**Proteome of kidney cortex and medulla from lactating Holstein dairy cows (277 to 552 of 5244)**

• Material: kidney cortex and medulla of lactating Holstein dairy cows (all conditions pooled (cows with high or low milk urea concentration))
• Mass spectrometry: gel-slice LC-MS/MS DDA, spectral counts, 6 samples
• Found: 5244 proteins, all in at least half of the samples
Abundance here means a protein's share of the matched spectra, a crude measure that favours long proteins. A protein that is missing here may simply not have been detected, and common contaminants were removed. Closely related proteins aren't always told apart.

277. EIF4A1 (Eukaryotic initiation factor 4A-I) | 0.071%
278. AP1B1 (AP complex subunit beta) | 0.071%
279. SARDH (Sarcosine dehydrogenase) | 0.071%
280. GSN (Gelsolin) | 0.071%
281. RRBP1 (Ribosome binding protein 1) | 0.07%
282. FARP1 (FERM, ARHGEF and pleckstrin domain-containing protein 1) | 0.07%
283. CRAT (Carnitine O-acetyltransferase) | 0.07%
284. CLIC4 (Chloride intracellular channel protein 4) | 0.069%
285. DECR1 (2,4-dienoyl-CoA reductase [(3E)-enoyl-CoA-producing], mitochondrial) | 0.069%
286. SEC31A (Protein transport protein Sec31A) | 0.069%
287. ACAD8 (Isobutyryl-CoA dehydrogenase, mitochondrial) | 0.069%
288. PDCD6IP (Programmed cell death 6-interacting protein) | 0.068%
289. ACSS1 (Acetyl-coenzyme A synthetase) | 0.068%
290. DNAJC13 (DnaJ heat shock protein family (Hsp40) member C13) | 0.068%
291. PGD (6-phosphogluconate dehydrogenase, decarboxylating) | 0.068%
292. PGM1 (Phosphoglucomutase-1) | 0.068%
293. MACF1 (Microtubule actin crosslinking factor 1) | 0.068%
294. KRT19 (Keratin, type I cytoskeletal 19) | 0.068%
295. PTBP1 (Polypyrimidine tract-binding protein 1) | 0.068%
296. PYGL (Glycogen phosphorylase, liver form) | 0.068%
297. PRDX5 (Peroxiredoxin-5, mitochondrial) | 0.067%
298. STIP1 (Stress-induced-phosphoprotein 1) | 0.067%
299. PDHA1 (Pyruvate dehydrogenase E1 component subunit alpha, somatic form, mitochondrial) | 0.067%
300. HPD (4-hydroxyphenylpyruvate dioxygenase) | 0.067%
301. MSN (Moesin) | 0.067%
302. ATP5PD (ATP synthase peripheral stalk subunit d, mitochondrial) | 0.067%
303. PECR (Peroxisomal trans-2-enoyl-CoA reductase) | 0.066%
304. NCL (Nucleolin) | 0.066%
305. SFXN1 (Sideroflexin-1) | 0.066%
306. APOA4 (Apolipoprotein A-IV) | 0.066%
307. SLC22A8 (Solute carrier family 22 member 8) | 0.066%
308. SNX5 (Sorting nexin-5) | 0.065%
309. PHB1 (Prohibitin 1) | 0.065%
310. DHX9 (ATP-dependent RNA helicase A) | 0.065%
311. TNS1 (Tensin-1) | 0.065%
312. EPS8L2 (Epidermal growth factor receptor kinase substrate 8-like protein 2) | 0.065%
313. EHD4 (EH domain containing 4) | 0.065%
314. ACOX2 (Acyl-coenzyme A oxidase) | 0.064%
315. AK4 (Adenylate kinase 4, mitochondrial) | 0.064%
316. ARHGDIA (Rho GDP-dissociation inhibitor 1) | 0.064%
317. ARF1 (ADP-ribosylation factor 1) | 0.064%
318. TPM1 (Tropomyosin alpha-1 chain) | 0.064%
319. AOX1 (Aldehyde oxidase 1) | 0.064%
320. LDHD (Probable D-lactate dehydrogenase, mitochondrial) | 0.063%
321. FGB (Fibrinogen beta chain) | 0.063%
322. BLVRB (Flavin reductase (NADPH)) | 0.063%
323. HEBP1 (Heme-binding protein 1) | 0.063%
324. WDR1 (WD repeat-containing protein 1) | 0.063%
325. DCXR (L-xylulose reductase) | 0.063%
326. FERMT2 (FERM domain containing kindlin 2) | 0.063%
327. ABCD3 (ATP binding cassette subfamily D member 3) | 0.063%
328. PDHB (Pyruvate dehydrogenase E1 component subunit beta, mitochondrial) | 0.063%
329. PKLR (Pyruvate kinase) | 0.063%
330. CFDP2 (Craniofacial development protein 2) | 0.062%
331. DLAT (Dihydrolipoyllysine-residue acetyltransferase component of pyruvate dehydrogenase complex) | 0.062%
332. EIF3A (Eukaryotic translation initiation factor 3 subunit A) | 0.062%
333. ESD (S-formylglutathione hydrolase) | 0.062%
334. MCCC1 (Methylcrotonoyl-CoA carboxylase subunit alpha, mitochondrial) | 0.061%
335. HSD17B11 (Estradiol 17-beta-dehydrogenase 11) | 0.061%
336. KIF5B (Kinesin-like protein) | 0.061%
337. PCBP1 (Poly(rC)-binding protein 1) | 0.061%
338. MTARC2 (Mitochondrial amidoxime reducing component 2) | 0.06%
339. MATR3 (Matrin 3) | 0.06%
340. COPB1 (Coatomer subunit beta) | 0.06%
341. QDPR (Dihydropteridine reductase) | 0.06%
342. DPYSL2 (Dihydropyrimidinase-related protein 2) | 0.06%
343. HYOU1 (Hypoxia up-regulated protein 1) | 0.06%
344. ATP6V1A (V-type proton ATPase catalytic subunit A) | 0.059%
345. ECI2 (Enoyl-CoA delta isomerase 2) | 0.059%
346. MCCC2 (Methylcrotonoyl-CoA carboxylase beta chain, mitochondrial) | 0.059%
347. VPS35 (Vacuolar protein sorting-associated protein 35) | 0.059%
348. A0A3Q1M3L6 (Ig-like domain-containing protein) | 0.059%
349. CCT7 (T-complex protein 1 subunit eta) | 0.059%
350. ANXA5 (Annexin A5) | 0.059%
351. CCT2 (T-complex protein 1 subunit beta) | 0.059%
352. RPN1 (Dolichyl-diphosphooligosaccharide--protein glycosyltransferase subunit 1) | 0.058%
353. NQO2 (Ribosyldihydronicotinamide dehydrogenase [quinone]) | 0.058%
354. TUBB5 (Tubulin beta-5 chain) | 0.058%
355. CNDP1 (Carnosine dipeptidase 1) | 0.058%
356. HIBCH (3-hydroxyisobutyryl-CoA hydrolase, mitochondrial) | 0.058%
357. UTRN (Utrophin) | 0.058%
358. TRAP1 (Heat shock protein 75 kDa, mitochondrial) | 0.058%
359. VARS1 (Valine--tRNA ligase) | 0.057%
360. FTH1 (Ferritin heavy chain) | 0.057%
361. DBT (Lipoamide acyltransferase component of branched-chain alpha-keto acid dehydrogenase complex, mitochondrial) | 0.057%
362. GSTM3 (Glutathione S-transferase) | 0.057%
363. ENPP3 (Ectonucleotide pyrophosphatase/phosphodiesterase family member 3) | 0.056%
364. SLC25A5 (ADP/ATP translocase 2) | 0.056%
365. DES (Desmin) | 0.056%
366. DCTN1 (Dynactin subunit 1) | 0.056%
367. SERPINC1 (Antithrombin-III) | 0.056%
368. POR (NADPH--cytochrome P450 reductase) | 0.056%
369. HSPE1 (10 kDa heat shock protein, mitochondrial) | 0.056%
370. CCT4 (T-complex protein 1 subunit delta) | 0.055%
371. SLC25A10 (Mitochondrial dicarboxylate carrier) | 0.055%
372. PPIB (Peptidyl-prolyl cis-trans isomerase B) | 0.055%
373. DECR2 (Peroxisomal 2,4-dienoyl-CoA reductase [(3E)-enoyl-CoA-producing]) | 0.055%
374. BDH1 (D-beta-hydroxybutyrate dehydrogenase, mitochondrial) | 0.055%
375. BLVRA (Biliverdin reductase A) | 0.055%
376. DNM1L (Dynamin-1-like protein) | 0.055%
377. TOMM70 (Mitochondrial import receptor subunit TOM70) | 0.055%
378. GGACT (Gamma-glutamylaminecyclotransferase) | 0.055%
379. LOC518623 (Glycine N-acyltransferase-like protein) | 0.054%
380. CCT3 (T-complex protein 1 subunit gamma) | 0.054%
381. LAD1 (Ladinin 1) | 0.054%
382. ACSM5 (medium-chain acyl-CoA ligase) | 0.054%
383. ACSL5 (Long-chain-fatty-acid--CoA ligase) | 0.054%
384. SLC27A2 (long-chain-fatty-acid--CoA ligase) | 0.054%
385. COPA (Coatomer subunit alpha) | 0.054%
386. AKAP12 (A-kinase anchoring protein 12) | 0.054%
387. TARS1 (Threonine--tRNA ligase 1, cytoplasmic) | 0.054%
388. SHMT2 (Serine hydroxymethyltransferase, mitochondrial) | 0.054%
389. NAPRT (Nicotinate phosphoribosyltransferase) | 0.054%
390. TCP1 (T-complex protein 1 subunit alpha) | 0.054%
391. DDX31 (ATP-dependent RNA helicase) | 0.053%
392. RPS3 (Small ribosomal subunit protein uS3) | 0.053%
393. GRHPR (Glyoxylate reductase/hydroxypyruvate reductase) | 0.053%
394. AMBP (Protein AMBP) | 0.053%
395. CCT5 (T-complex protein 1 subunit epsilon) | 0.053%
396. DHTKD1 (2-oxoadipate dehydrogenase complex component E1) | 0.053%
397. ALAD (Delta-aminolevulinic acid dehydratase) | 0.053%
398. RAB11B (Ras-related protein Rab-11B) | 0.053%
399. HGD (Homogentisate 1,2-dioxygenase) | 0.053%
400. KPNB1 (Importin subunit beta-1) | 0.052%
401. SUSD2 (Sushi domain containing 2) | 0.052%
402. SLK (non-specific serine/threonine protein kinase) | 0.052%
403. SERPINA3-2 (Serpin A3-2) | 0.052%
404. SERPINB1 (Leukocyte elastase inhibitor) | 0.052%
405. ITGB1 (Integrin beta-1) | 0.052%
406. AGXT2 (Alanine--glyoxylate aminotransferase 2, mitochondrial) | 0.052%
407. NME1-2 (Nucleoside diphosphate kinase A 2) | 0.052%
408. ST13 (Heat shock 70kD protein binding protein) | 0.052%
409. O77512 (Glycine N-phenylacetyltransferase) | 0.052%
410. IARS2 (Isoleucine--tRNA ligase, mitochondrial) | 0.052%
411. KTN1 (Kinectin 1) | 0.052%
412. BDH2 (Dehydrogenase/reductase SDR family member 6) | 0.051%
413. PSMD2 (26S proteasome non-ATPase regulatory subunit 2) | 0.051%
414. SLC25A11 (Mitochondrial 2-oxoglutarate/malate carrier protein) | 0.051%
415. PLBD1 (Phospholipase B-like 1) | 0.051%
416. PNP (Purine nucleoside phosphorylase) | 0.051%
417. HNRNPU (Heterogeneous nuclear ribonucleoprotein U) | 0.051%
418. XYLB (Xylulose kinase) | 0.051%
419. MYO1D (Unconventional myosin-Id) | 0.051%
420. OPLAH (5-oxoprolinase) | 0.051%
421. PRODH2 (Hydroxyproline dehydrogenase) | 0.051%
422. ATP2A2 (Calcium-transporting ATPase) | 0.051%
423. CTTN (Src substrate cortactin) | 0.051%
424. TPR (Nucleoprotein TPR) | 0.05%
425. PSMC2 (26S proteasome regulatory subunit 7) | 0.05%
426. ALDH3A2 (Aldehyde dehydrogenase family 3 member A2) | 0.05%
427. DBNL (Drebrin-like protein) | 0.05%
428. EPB41L2 (Protein 4.1) | 0.05%
429. CTNNB1 (Catenin beta-1) | 0.05%
430. ANK2 (Ankyrin 2) | 0.05%
431. ENOSF1 (Mitochondrial enolase superfamily member 1) | 0.05%
432. NPEPPS (Aminopeptidase) | 0.05%
433. USP9X (ubiquitinyl hydrolase 1) | 0.05%
434. DARS1 (Aspartate--tRNA ligase, cytoplasmic) | 0.049%
435. ETFDH (Electron transfer flavoprotein-ubiquinone oxidoreductase, mitochondrial) | 0.049%
436. NDUFS2 (NADH dehydrogenase [ubiquinone] iron-sulfur protein 2, mitochondrial) | 0.049%
437. COTL1 (Coactosin-like protein) | 0.049%
438. ALDH5A1 (Succinate-semialdehyde dehydrogenase) | 0.049%
439. GALK1 (Galactokinase) | 0.049%
440. SERPINA1 (Alpha-1-antiproteinase) | 0.049%
441. GALM (Galactose mutarotase) | 0.049%
442. HUWE1 (E3 ubiquitin-protein ligase HUWE1) | 0.049%
443. AOC1 (Amine oxidase) | 0.049%
444. CYP2D14 (Cytochrome P450 2D14) | 0.049%
445. FKBP4 (Peptidyl-prolyl cis-trans isomerase FKBP4) | 0.049%
446. SFXN2 (Sideroflexin-2) | 0.048%
447. SLC3A2 (SLC3A2 protein) | 0.048%
448. KHSRP (Far upstream element-binding protein 2) | 0.048%
449. HPX (Hemopexin) | 0.048%
450. COX4I1 (Cytochrome c oxidase subunit 4 isoform 1, mitochondrial) | 0.048%
451. B5B0D4 (Beta-lactoglobulin) | 0.048%
452. PRKCSH (Glucosidase 2 subunit beta) | 0.048%
453. GAMT (Guanidinoacetate N-methyltransferase) | 0.048%
454. I7CT57 (Vitamin D-binding protein) | 0.048%
455. PLS1 (Plastin-1) | 0.048%
456. MYOF (Myoferlin) | 0.048%
457. NPL (N-acetylneuraminate lyase) | 0.048%
458. DDB1 (DNA damage-binding protein 1) | 0.048%
459. XPNPEP2 (Xaa-Pro aminopeptidase 2) | 0.047%
460. BBOX1 (gamma-butyrobetaine dioxygenase) | 0.047%
461. SLC22A6 (Solute carrier family 22 member 6) | 0.047%
462. DDX39B (Spliceosome RNA helicase DDX39B) | 0.047%
463. LGMN (Legumain) | 0.047%
464. THEM4 (Acyl-coenzyme A thioesterase THEM4) | 0.047%
465. PABPC1 (Polyadenylate-binding protein 1) | 0.047%
466. CRYL1 (Lambda-crystallin homolog) | 0.047%
467. RAB2A (RAB2A, member RAS onco family) | 0.047%
468. SLC16A1 (Monocarboxylate transporter 1) | 0.047%
469. CCT6A (T-complex protein 1 subunit zeta) | 0.046%
470. KIF13B (Kinesin family member 13B) | 0.046%
471. PFKL (ATP-dependent 6-phosphofructokinase, liver type) | 0.046%
472. MVP (Major vault protein) | 0.046%
473. EEF1G (Elongation factor 1-gamma) | 0.046%
474. PIPOX (Peroxisomal sarcosine oxidase) | 0.046%
475. COPG1 (Coatomer subunit gamma-1) | 0.046%
476. NT5C3A (5'-nucleotidase) | 0.046%
477. UGGT1 (UDP-glucose ceramide glucosyltransferase-like 1) | 0.046%
478. PSMD1 (26S proteasome non-ATPase regulatory subunit 1) | 0.046%
479. SERPINH1 (Serpin H1) | 0.046%
480. MAP4 (Microtubule-associated protein 4) | 0.046%
481. ANXA6 (Annexin A6) | 0.046%
482. BPHL (Biphenyl hydrolase like) | 0.046%
483. ABHD11 (sn-1-specific diacylglycerol lipase ABHD11) | 0.046%
484. HIBADH (3-hydroxyisobutyrate dehydrogenase, mitochondrial) | 0.046%
485. HNRNPD (Heterogeneous nuclear ribonucleoprotein D0) | 0.046%
486. MYO1C (Unconventional myosin-Ic) | 0.046%
487. ACLY (ATP-citrate synthase) | 0.045%
488. SLC25A4 (ADP/ATP translocase 1) | 0.045%
489. AADAC (Arylacetamide deacetylase) | 0.045%
490. ADD1 (Alpha-adducin) | 0.045%
491. RDX (Radixin) | 0.045%
492. RPL6 (Large ribosomal subunit protein eL6) | 0.045%
493. SUCLA2 (Succinate--CoA ligase [ADP-forming] subunit beta, mitochondrial) | 0.045%
494. CAPZB (F-actin-capping protein subunit beta) | 0.045%
495. RPN2 (Dolichyl-diphosphooligosaccharide--protein glycosyltransferase subunit 2) | 0.045%
496. NPC2 (NPC intracellular cholesterol transporter 2) | 0.045%
497. A0A3Q1M2L1 (Cystathionine gamma-lyase) | 0.045%
498. RAB10 (small monomeric GTPase) | 0.045%
499. ASPA (Aspartoacylase) | 0.044%
500. BCKDHA (2-oxoisovalerate dehydrogenase subunit alpha, mitochondrial) | 0.044%
501. ARCN1 (Coatomer subunit delta) | 0.044%
502. DPP3 (Dipeptidyl peptidase 3) | 0.044%
503. FBP2 (Fructose-1,6-bisphosphatase isozyme 2) | 0.044%
504. CES3 (Carboxylic ester hydrolase) | 0.044%
505. UGT1A4 (UDP glycosyltransferase 1 family polypeptide A4) | 0.044%
506. SNX8 (Sorting nexin-8) | 0.044%
507. RENBP (N-acylglucosamine 2-epimerase) | 0.044%
508. DYSF (Dysferlin) | 0.044%
509. GATD3 (Glutamine amidotransferase class 1 domain containing 3) | 0.044%
510. COL6A3 (Collagen alpha-3(VI) chain) | 0.044%
511. RAB1A (small monomeric GTPase) | 0.044%
512. SOD2 (Superoxide dismutase [Mn], mitochondrial) | 0.044%
513. PLXNB2 (Plexin-B2) | 0.044%
514. PSME1 (Proteasome activator complex subunit 1) | 0.043%
515. ANXA2 (Annexin A2) | 0.043%
516. EPB41L3 (Protein 4.1) | 0.043%
517. XPNPEP1 (Xaa-Pro aminopeptidase 1) | 0.043%
518. STAT1 (Signal transducer and activator of transcription) | 0.043%
519. PICALM (Phosphatidylinositol binding clathrin assembly protein) | 0.043%
520. RDH16 (Retinol dehydrogenase 16 (all-trans)) | 0.043%
521. NSF (Vesicle-fusing ATPase) | 0.043%
522. UQCRFS1 (Cytochrome b-c1 complex subunit Rieske, mitochondrial) | 0.043%
523. LOC785216 (Glutathione-dependent dehydroascorbate reductase) | 0.043%
524. WARS1 (Tryptophan--tRNA ligase, cytoplasmic) | 0.043%
525. ORM1 (Alpha-1-acid glycoprotein) | 0.043%
526. LOC783879 (Glutathione S-transferase) | 0.043%
527. USO1 (General vesicular transport factor p115) | 0.043%
528. AMN (Protein amnionless) | 0.043%
529. SLC25A20 (Mitochondrial carnitine/acylcarnitine carrier protein) | 0.042%
530. DPYSL3 (DPYSL3 protein) | 0.042%
531. GSTZ1 (Maleylacetoacetate isomerase) | 0.042%
532. HDLBP (Vigilin) | 0.042%
533. AGMAT (Guanidino acid hydrolase, mitochondrial) | 0.042%
534. SERPIND1 (Serpin family D member 1) | 0.042%
535. ITGA6 (Integrin alpha-6) | 0.042%
536. RHOA (Transforming protein RhoA) | 0.042%
537. SULT1A1 (Sulfotransferase 1A1) | 0.042%
538. IPO5 (Importin 5) | 0.042%
539. RAB7A (Ras-related protein Rab-7a) | 0.042%
540. NDUFV1 (NADH dehydrogenase [ubiquinone] flavoprotein 1, mitochondrial) | 0.042%
541. RAP1B (Ras-related protein Rap-1b) | 0.042%
542. ARPC2 (Actin-related protein 2/3 complex subunit 2) | 0.042%
543. APMAP (Adipocyte plasma membrane-associated protein) | 0.042%
544. NDUFV2 (NADH dehydrogenase [ubiquinone] flavoprotein 2, mitochondrial) | 0.042%
545. PARVA (Parvin alpha) | 0.042%
546. NDUFB10 (NADH dehydrogenase [ubiquinone] 1 beta subcomplex subunit 10) | 0.042%
547. ACTR3 (Actin-related protein 3) | 0.042%
548. COPB2 (Coatomer subunit beta') | 0.042%
549. PALM3 (Paralemmin 3) | 0.042%
550. CLUH (Clustered mitochondria protein homolog) | 0.042%
551. LTA4H (Leukotriene A-4 hydrolase) | 0.042%
552. HAO2 (2-Hydroxyacid oxidase 2) | 0.042%